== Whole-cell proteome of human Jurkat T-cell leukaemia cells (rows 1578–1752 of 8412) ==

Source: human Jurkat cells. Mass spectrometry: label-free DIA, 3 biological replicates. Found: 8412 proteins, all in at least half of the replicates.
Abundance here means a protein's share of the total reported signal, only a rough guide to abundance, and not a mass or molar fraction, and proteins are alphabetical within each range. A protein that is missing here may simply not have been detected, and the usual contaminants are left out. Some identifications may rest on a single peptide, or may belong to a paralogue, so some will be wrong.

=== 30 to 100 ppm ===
ADAM10 (Disintegrin and metalloproteinase domain-containing protein 10)
ADPRS (ADP-ribosylhydrolase ARH3)
AFG3L2 (Mitochondrial inner membrane m-AAA protease component AFG3L2)
AGK (Acylglycerol kinase, mitochondrial)
AKAP1 (A-kinase anchor protein 1, mitochondrial)
ANAPC7 (Anaphase-promoting complex subunit 7)
ANKS1B (Ankyrin repeat and sterile alpha motif domain-containing protein 1B)
AP1B1 (AP-1 complex subunit beta-1)
ARFGAP2 (ADP-ribosylation factor GTPase-activating protein 2)
ARL6IP1 (ADP-ribosylation factor-like protein 6-interacting protein 1)
ASF1A (Histone chaperone ASF1A)
ATP5PF (ATP synthase peripheral stalk subunit F6, mitochondrial)
BCAS2 (Pre-mRNA-splicing factor SPF27)
BRD4 (Bromodomain-containing protein 4)
CASP2 (Caspase-2)
CCDC71L (Coiled-coil domain-containing protein 71L)
CD81 (CD81 antigen)
CELF1 (CUGBP Elav-like family member 1)
CEPT1 (Choline/ethanolaminephosphotransferase 1)
CHAF1B (Chromatin assembly factor 1 subunit B)
CHMP5 (Charged multivesicular body protein 5)
CISD1 (CDGSH iron-sulfur domain-containing protein 1)
CLPTM1 (Putative lipid scramblase CLPTM1)
COMMD1 (COMM domain-containing protein 1)
COPS2 (COP9 signalosome complex subunit 2)
CPSF1 (Cleavage and polyadenylation specificity factor subunit 1)
CSK (Tyrosine-protein kinase CSK)
CSTF1 (Cleavage stimulation factor subunit 1)
CTCF (Transcriptional repressor CTCF)
CUL4A (Cullin-4A)
DAP3 (Small ribosomal subunit protein mS29)
DCTN1 (Dynactin subunit 1)
DECR1 (2,4-dienoyl-CoA reductase [(3E)-enoyl-CoA-producing], mitochondrial)
DHFR (Dihydrofolate reductase)
DLST (Dihydrolipoyllysine-residue succinyltransferase component of 2-oxoglutarate dehydrogenase complex, mitochondrial)
DNAJA3 (DnaJ homolog subfamily A member 3, mitochondrial)
DNAJC2 (DnaJ homolog subfamily C member 2)
DNAJC21 (DnaJ homolog subfamily C member 21)
DOCK2 (Dedicator of cytokinesis protein 2)
DR1 (Protein Dr1)
DRAP1 (Dr1-associated corepressor)
DTYMK (Thymidylate kinase)
DYNC1I2 (Cytoplasmic dynein 1 intermediate chain 2)
DYNC1LI1 (Cytoplasmic dynein 1 light intermediate chain 1)
ECHDC1 (Ethylmalonyl-CoA decarboxylase)
EIF1AD (Probable RNA-binding protein EIF1AD)
EIF2B1 (Translation initiation factor eIF2B subunit alpha)
ENOPH1 (Enolase-phosphatase E1)
FADS2 (Acyl-CoA 6-desaturase)
FAF1 (FAS-associated factor 1)
FAM107B (Protein FAM107B)
FAM98B (Protein FAM98B)
FRG1 (Protein FRG1)
FTSJ3 (pre-rRNA 2'-O-ribose RNA methyltransferase FTSJ3)
GATD3 (Glutamine amidotransferase-like class 1 domain-containing protein 3, mitochondrial)
GGA1 (ADP-ribosylation factor-binding protein GGA1)
GINS3 (DNA replication complex GINS protein PSF3)
GINS4 (DNA replication complex GINS protein SLD5)
GLDC (Glycine dehydrogenase (decarboxylating), mitochondrial)
GLS (Glutaminase kidney isoform, mitochondrial)
GNL3 (Guanine nucleotide-binding protein-like 3)
GNPDA1 (Glucosamine-6-phosphate deaminase 1)
GON7 (EKC/KEOPS complex subunit GON7)
GPKOW (G-patch domain and KOW motifs-containing protein)
GPS1 (COP9 signalosome complex subunit 1)
GSE1 (Genetic suppressor element 1)
GTF2F1 (General transcription factor IIF subunit 1)
GTF2F2 (General transcription factor IIF subunit 2)
GTF3C5 (General transcription factor 3C polypeptide 5)
HEXB (Beta-hexosaminidase subunit beta)
HGH1 (Protein HGH1 homolog)
HK1 (Hexokinase-1)
HNRNPH2 (Heterogeneous nuclear ribonucleoprotein H2)
HSPA4L (Heat shock 70 kDa protein 4L)
HTATSF1 (17S U2 SnRNP complex component HTATSF1)
IDE (Insulin-degrading enzyme)
IMPDH1 (Inosine-5'-monophosphate dehydrogenase 1)
INTS9 (Integrator complex subunit 9)
IPO4 (Importin-4)
ITPA (Inosine triphosphate pyrophosphatase)
IVNS1ABP (Influenza virus NS1A-binding protein)
KLC1 (Kinesin light chain 1)
KPNA3 (Importin subunit alpha-4)
LAMP1 (Lysosome-associated membrane glycoprotein 1)
LIG3 (DNA ligase 3)
LNPEP (Leucyl-cystinyl aminopeptidase)
LRRFIP1 (Leucine-rich repeat flightless-interacting protein 1)
LSM4 (U6 snRNA-associated Sm-like protein LSm4)
LYAR (Cell growth-regulating nucleolar protein)
MAK16 (Protein MAK16 homolog)
MDN1 (Midasin)
MIX23 (Protein MIX23)
MMAB (Corrinoid adenosyltransferase MMAB)
MOB4 (MOB-like protein phocein)
MPP1 (55 kDa erythrocyte membrane protein)
MPST (3-mercaptopyruvate sulfurtransferase)
MRPS2 (Small ribosomal subunit protein uS2m)
MTX2 (Metaxin-2)
NCOA5 (Nuclear receptor coactivator 5)
NDUFA2 (NADH dehydrogenase [ubiquinone] 1 alpha subcomplex subunit 2)
NDUFAF2 (NADH dehydrogenase [ubiquinone] 1 alpha subcomplex assembly factor 2)
NDUFB10 (NADH dehydrogenase [ubiquinone] 1 beta subcomplex subunit 10)
NEK7 (Serine/threonine-protein kinase Nek7)
NFKB1 (Nuclear factor NF-kappa-B p105 subunit)
NHP2 (H/ACA ribonucleoprotein complex subunit 2)
NIF3L1 (NIF3-like protein 1)
NPC2 (NPC intracellular cholesterol transporter 2)
NUCB2 (Nucleobindin-2)
NUDCD1 (NudC domain-containing protein 1)
NUP188 (Nucleoporin NUP188)
NUP205 (Nuclear pore complex protein Nup205)
NUP35 (Nucleoporin NUP35)
OCIAD1 (OCIA domain-containing protein 1)
PAK4 (Serine/threonine-protein kinase PAK 4)
PBK (Lymphokine-activated killer T-cell-originated protein kinase)
PBRM1 (Protein polybromo-1)
PDE6D (Retinal rod rhodopsin-sensitive cGMP 3',5'-cyclic phosphodiesterase subunit delta)
PDS5B (Sister chromatid cohesion protein PDS5 homolog B)
PDXP (Chronophin)
PLAA (Phospholipase A-2-activating protein)
POLR1C (DNA-directed RNA polymerases I and III subunit RPAC1)
POLR2C (DNA-directed RNA polymerase II subunit RPB3)
POLR2H (DNA-directed RNA polymerases I, II, and III subunit RPABC3)
PPIE (Peptidyl-prolyl cis-trans isomerase E)
PPP1R8 (Nuclear inhibitor of protein phosphatase 1)
PPP2R5D (Serine/threonine-protein phosphatase 2A 56 kDa regulatory subunit delta isoform)
PPP6R1 (Serine/threonine-protein phosphatase 6 regulatory subunit 1)
PQBP1 (Polyglutamine-binding protein 1)
PRKCA (Protein kinase C alpha type)
PTCD3 (Small ribosomal subunit protein mS39)
PTGES (Prostaglandin E synthase)
PWP2 (Periodic tryptophan protein 2 homolog)
RAB18 (Ras-related protein Rab-18)
RAD18 (E3 ubiquitin-protein ligase RAD18)
RANBP3 (Ran-binding protein 3)
RBBP5 (Retinoblastoma-binding protein 5)
RBM10 (RNA-binding protein 10)
RBM12B (RNA-binding protein 12B)
RBM28 (RNA-binding protein 28)
RGPD3 (RanBP2-like and GRIP domain-containing protein 3)
RIF1 (Telomere-associated protein RIF1)
RNF213 (E3 ubiquitin-protein ligase RNF213)
RPIA (Ribose-5-phosphate isomerase)
SELPLG (P-selectin glycoprotein ligand 1)
SERPINB8 (Serpin B8)
SFN (14-3-3 protein sigma)
SH2D1A (SH2 domain-containing protein 1A)
SLC16A1 (Monocarboxylate transporter 1)
SLC25A10 (Mitochondrial dicarboxylate carrier)
SMARCA1 (SWI/SNF-related matrix-associated actin-dependent regulator of chromatin subfamily A member 1)
SMIM11 (Small integral membrane protein 11)
SNAP29 (Synaptosomal-associated protein 29)
SOD2 (Superoxide dismutase [Mn], mitochondrial)
SP100 (Nuclear autoantigen Sp-100)
SRPK1 (SRSF protein kinase 1)
SUPT4H1 (Transcription elongation factor SPT4)
TBL1XR1 (F-box-like/WD repeat-containing protein TBL1XR1)
THOC6 (THO complex subunit 6)
THYN1 (Thymocyte nuclear protein 1)
TP53RK (EKC/KEOPS complex subunit TP53RK)
TRIM25 (E3 ubiquitin/ISG15 ligase TRIM25)
TRIP12 (E3 ubiquitin-protein ligase TRIP12)
TSG101 (Tumor susceptibility gene 101 protein)
TTC4 (Tetratricopeptide repeat protein 4)
TUFT1 (Tuftelin)
UBE4A (Ubiquitin conjugation factor E4 A)
UBXN4 (UBX domain-containing protein 4)
USP10 (Ubiquitin carboxyl-terminal hydrolase 10)
VPS26B (Vacuolar protein sorting-associated protein 26B)
VPS4A (Vacuolar protein sorting-associated protein 4A)
WDR36 (WD repeat-containing protein 36)
XPO7 (Exportin-7)
ZCCHC8 (Zinc finger CCHC domain-containing protein 8)
ZNF428 (Zinc finger protein 428)
ZNF706 (Zinc finger protein 706)